Methionine sulfoxide (entries 1 to 245 of 491)

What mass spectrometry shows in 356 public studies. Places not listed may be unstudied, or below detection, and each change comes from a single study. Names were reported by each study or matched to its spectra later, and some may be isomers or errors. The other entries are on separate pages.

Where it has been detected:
- blood plasma (Homo sapiens); 35 studies
- blood serum (Mus musculus); 23 studies
- blood serum (Homo sapiens); 18 studies
- liver (Mus musculus); 18 studies
- blood plasma (Mus musculus); 16 studies
- heart (Mus musculus); 11 studies
- feces (Homo sapiens); 10 studies
- feces (Mus musculus); 10 studies
- cecal contents (Mus musculus); 8 studies
- K562 cells (Homo sapiens); 7 studies
- cerebrospinal fluid (Homo sapiens); 6 studies
- urine (Homo sapiens); 5 studies
- kidney (Mus musculus); 5 studies
- lung (Mus musculus); 5 studies
- liver (Rattus norvegicus); 5 studies
- brain (Mus musculus); 4 studies
- gastrocnemius muscle (Mus musculus); 4 studies
- cerebrospinal fluid (Mus musculus); 4 studies
- blood serum (Rattus norvegicus); 4 studies
- blood plasma (Rattus norvegicus); 4 studies
- cultured cells (Saccharomyces cerevisiae); 4 studies
- skeletal muscle (Bos taurus); 3 studies
- cultured cells (Escherichia coli); 3 studies
- liver (Homo sapiens); 3 studies
- skeletal muscle (Mus musculus); 3 studies
- CD8+ T cells (Mus musculus); 3 studies
- hippocampus (Mus musculus); 3 studies
- cecum (Mus musculus); 3 studies
- bone marrow-derived macrophages (Mus musculus); 3 studies
- feces (microbial community with Mus musculus); 3 studies
- feces (microbial community with Homo sapiens); 3 studies
- leaf (Arabidopsis thaliana); 2 studies
- uterine fluid (Bos taurus); 2 studies
- blood serum (Canis lupus familiaris); 2 studies
- head (Drosophila melanogaster); 2 studies
- cultured cells (Fusobacterium nucleatum); 2 studies
- breast cancer cell lines (Homo sapiens); 2 studies
- kidney cancer cell lines (Homo sapiens); 2 studies
- liver cancer cell lines (Homo sapiens); 2 studies
- prostate cancer cell lines (Homo sapiens); 2 studies
- MDA-MB-231 cells (Homo sapiens); 2 studies
- A549 cells (Homo sapiens); 2 studies
- stool (Homo sapiens); 2 studies
- red blood cells (Homo sapiens); 2 studies
- HEK293T cells (Homo sapiens); 2 studies
- cultured cells (Komagataella phaffii); 2 studies
- hypothalamus (Mus musculus); 2 studies
- small intestine contents (Mus musculus); 2 studies
- CD4+ T cells (Mus musculus); 2 studies
- peritoneal macrophages (Mus musculus); 2 studies
- spleen (Mus musculus); 2 studies
- colon contents (Mus musculus); 2 studies
- infected red blood cells (Plasmodium falciparum with Homo sapiens); 2 studies
- cultured cells (Pseudomonas aeruginosa); 2 studies
- heart (Rattus norvegicus); 2 studies
- right ventricle (Rattus norvegicus); 2 studies
- sea ice (microbial community); 2 studies
- seawater (microbial community); 2 studies
- edible part (Allium cepa); 1 study
- edible part (Allium sativum); 1 study
- whole animal (Aphaenogaster picea); 1 study
- whole plant (Arabidopsis thaliana); 1 study
- seedling shoots (Arabidopsis thaliana); 1 study
- inflorescence (Arabidopsis thaliana); 1 study
- root (Arabidopsis thaliana); 1 study
- cultured cells (Auxenochlorella protothecoides); 1 study
- cultured cells (Bacillus subtilis); 1 study
- cultured cells (Bacteroides thetaiotaomicron); 1 study
- edible part (Beta vulgaris); 1 study
- silkworm (Bombyx mori); 1 study
- blood serum (Bos indicus); 1 study
- blood serum (Bos taurus); 1 study
- blood plasma (Bos taurus); 1 study
- whole animal (Caenorhabditis elegans); 1 study
- duodenum (Canis lupus familiaris); 1 study
- ileum (Canis lupus familiaris); 1 study
- colon (Canis lupus familiaris); 1 study
- rectum (Canis lupus familiaris); 1 study
- MDCK cells (Canis lupus familiaris); 1 study
- edible part (Capsicum annuum); 1 study
- mother bulb (Corydalis yanhusuo); 1 study
- son bulb (Corydalis yanhusuo); 1 study
- algal tissue (Dasysiphonia japonica); 1 study
- edible part (Daucus carota); 1 study
- whole body (Drosophila melanogaster); 1 study
- cultured cells (Eggerthella lenta); 1 study
- fruit (Eriobotrya japonica); 1 study
- feces (Felis catus); 1 study
- edible part (Fragaria x ananassa); 1 study
- edible part (Glycine max); 1 study
- cultured cells (Haemophilus influenzae); 1 study
- latex (Hevea brasiliensis); 1 study
- autonomic ganglia cancer cell lines (Homo sapiens); 1 study
- biliary tract cancer cell lines (Homo sapiens); 1 study
- bone cancer cell lines (Homo sapiens); 1 study
- central nervous system cancer cell lines (Homo sapiens); 1 study
- endometrium cancer cell lines (Homo sapiens); 1 study
- haematopoietic and lymphoid cancer cell lines (Homo sapiens); 1 study
- large intestine cancer cell lines (Homo sapiens); 1 study
- lung cancer cell lines (Homo sapiens); 1 study
- esophagus cancer cell lines (Homo sapiens); 1 study
- ovary cancer cell lines (Homo sapiens); 1 study
- pancreas cancer cell lines (Homo sapiens); 1 study
- pleura cancer cell lines (Homo sapiens); 1 study
- salivary gland cancer cell lines (Homo sapiens); 1 study
- skin cancer cell lines (Homo sapiens); 1 study
- soft tissue cancer cell lines (Homo sapiens); 1 study
- stomach cancer cell lines (Homo sapiens); 1 study
- thyroid cancer cells (Homo sapiens); 1 study
- upper aerodigestive tract cancer cell lines (Homo sapiens); 1 study
- urinary tract cancer cells (Homo sapiens); 1 study
- infant stool (Homo sapiens); 1 study
- RKO cells (Homo sapiens); 1 study
- A549 cells (Homo sapiens with Rickettsia parkeri); 1 study
- tibia (Homo sapiens); 1 study
- breast milk (Homo sapiens); 1 study
- meconium (Homo sapiens); 1 study
- vaginal fluid (Homo sapiens); 1 study
- natural killer cells (Homo sapiens); 1 study
- HT-29 cells (Homo sapiens); 1 study
- PC-3 cells (Homo sapiens); 1 study
- AML cell lines (Homo sapiens); 1 study
- B-cell ALL cell lines (Homo sapiens); 1 study
- B-cell lymphoma cell lines (Homo sapiens); 1 study
- CML cell lines (Homo sapiens); 1 study
- Ewing sarcoma cell lines (Homo sapiens); 1 study
- T-cell ALL cell lines (Homo sapiens); 1 study
- T-cell lymphoma cell lines (Homo sapiens); 1 study
- bile duct cancer cell lines (Homo sapiens); 1 study
- chondrosarcoma cell lines (Homo sapiens); 1 study
- colorectal cancer cell lines (Homo sapiens); 1 study
- endometrial cancer cell lines (Homo sapiens); 1 study
- esophageal cancer cell lines (Homo sapiens); 1 study
- giant cell tumor cells (Homo sapiens); 1 study
- glioma cells (Homo sapiens); 1 study
- other leukemia cell lines (Homo sapiens); 1 study
- NSCLC cell lines (Homo sapiens); 1 study
- small cell lung cancer cells (Homo sapiens); 1 study
- Burkitt lymphoma cell lines (Homo sapiens); 1 study
- diffuse large B-cell lymphoma cell lines (Homo sapiens); 1 study
- Hodgkin lymphoma cell lines (Homo sapiens); 1 study
- medulloblastoma cell lines (Homo sapiens); 1 study
- melanoma cell lines (Homo sapiens); 1 study
- mesothelioma cell lines (Homo sapiens); 1 study
- multiple myeloma cells (Homo sapiens); 1 study
- neuroblastoma cell lines (Homo sapiens); 1 study
- osteosarcoma cell lines (Homo sapiens); 1 study
- ovarian cancer cell lines (Homo sapiens); 1 study
- pancreatic cancer cell lines (Homo sapiens); 1 study
- blood serum (Homo sapiens with Plasmodium falciparum); 1 study
- fibroblasts (Homo sapiens); 1 study
- platelets (Homo sapiens); 1 study
- MCF7 cells (Homo sapiens); 1 study
- NCI/ADR-RES cells (Homo sapiens); 1 study
- jejunum lumen (Homo sapiens); 1 study
- melanoma xenograft tumor (Homo sapiens with Mus musculus); 1 study
- HK-2 cells (Homo sapiens); 1 study
- 786-O cells (Homo sapiens); 1 study
- 786-M1A cells (Homo sapiens); 1 study
- 786-M2A cells (Homo sapiens); 1 study
- saliva (Homo sapiens); 1 study
- intestinal lumen (Homo sapiens); 1 study
- thyroid (Homo sapiens); 1 study
- fallopian tube epithelial cells (Homo sapiens); 1 study
- ovarian cancer cells (Homo sapiens); 1 study
- UOK262 cells (Homo sapiens); 1 study
- A375 cells (Homo sapiens); 1 study
- cerebellum (Homo sapiens); 1 study
- inferior temporal gyrus (Homo sapiens); 1 study
- prostate tumor xenograft (Homo sapiens with Mus musculus); 1 study
- colorectal cancer cells (Homo sapiens); 1 study
- esophagus (Homo sapiens); 1 study
- CD8 CAR-T cells (Homo sapiens); 1 study
- tear fluid (Homo sapiens); 1 study
- skin-derived cells (Homo sapiens); 1 study
- U2OS cells (Homo sapiens); 1 study
- pulmonary artery smooth muscle cells (Homo sapiens); 1 study
- MDA-MB-453 cells (Homo sapiens); 1 study
- lymphoblastoid cells (Homo sapiens); 1 study
- HT-1080 cells (Homo sapiens); 1 study
- iPSC-derived cardiomyocytes (Homo sapiens); 1 study
- T cells (Homo sapiens); 1 study
- MIA PaCa-2 cells (Homo sapiens); 1 study
- HEK293 cells (Homo sapiens); 1 study
- iPSC-derived microglia (Homo sapiens); 1 study
- CAR-T cells (Homo sapiens); 1 study
- blood (Homo sapiens); 1 study
- SEM cells (Homo sapiens); 1 study
- vitreous humor (Homo sapiens); 1 study
- red blood cells (Homo sapiens with Babesia divergens); 1 study
- IMR-90 cells (Homo sapiens); 1 study
- A-498 cells (Homo sapiens); 1 study
- UMRC-2 cells (Homo sapiens); 1 study
- UMRC-6 cells (Homo sapiens); 1 study
- clear cell renal cell carcinoma (Homo sapiens); 1 study
- kidney (Homo sapiens); 1 study
- left ventricle (Homo sapiens); 1 study
- right atrium (Homo sapiens); 1 study
- right ventricle (Homo sapiens); 1 study
- 143B cells (Homo sapiens); 1 study
- 143B cells (Homo sapiens with Saccharomyces cerevisiae); 1 study
- NALM-6 cells (Homo sapiens); 1 study
- SEM cells from CNS (Homo sapiens); 1 study
- cultured cells (Lacticaseibacillus casei); 1 study
- edible part (Lactuca sativa); 1 study
- liver (Macaca fascicularis); 1 study
- hepatic portal vein serum (Macaca fascicularis); 1 study
- pupa (Megachile rotundata); 1 study
- cecal contents (Mesocricetus auratus); 1 study
- juvenile (Metacarcinus magister); 1 study
- blood plasma (Mirounga angustirostris); 1 study
- gut (Mus musculus); 1 study
- small intestinal content (Mus musculus); 1 study
- feces (Mus musculus with Bacteroides acidifaciens); 1 study
- feces (Mus musculus with Clostridia); 1 study
- feces (Mus musculus with Escherichia coli); 1 study
- nucleus accumbens (Mus musculus); 1 study
- heart left ventricle (Mus musculus); 1 study
- cecal contents (Mus musculus with Clostridioides difficile); 1 study
- blood serum (Mus musculus with Pseudomonas aeruginosa); 1 study
- tumor interstitial fluid (Mus musculus); 1 study
- C2C12 myoblasts (Mus musculus); 1 study
- cecal contents (Mus musculus with Clostridium sporogenes); 1 study
- feces (Mus musculus with Clostridium sporogenes); 1 study
- urine (Mus musculus); 1 study
- soft tissue sarcoma (Mus musculus); 1 study
- cecal contents (Mus musculus with Bacteroides thetaiotaomicron with Clostridium sporogenes with Escherichia coli); 1 study
- cecal contents (Mus musculus with Bacteroides thetaiotaomicron with Clostridium sporogenes with Escherichia coli with Clostridioides difficile); 1 study
- blood plasma (Mus musculus with Plasmodium chabaudi); 1 study
- medulla (Mus musculus); 1 study
- midbrain (Mus musculus); 1 study
- olfactory bulb (Mus musculus); 1 study
- pons (Mus musculus); 1 study
- thalamus (Mus musculus); 1 study
- basal ganglia (Mus musculus); 1 study
- macrophages (Mus musculus); 1 study
- macrophages (Mus musculus with Homo sapiens); 1 study
- peritoneal macrophages (Mus musculus with Homo sapiens); 1 study
- red blood cells (Mus musculus); 1 study
- duodenum (Mus musculus); 1 study
- skeletal muscle (tibialis anterior) (Mus musculus); 1 study
- skeletal muscle (upper arm) (Mus musculus); 1 study
- 4T1 cells (Mus musculus); 1 study
- cecum (Mus musculus with Escherichia coli); 1 study
- hematopoietic stem and progenitor cells (Mus musculus); 1 study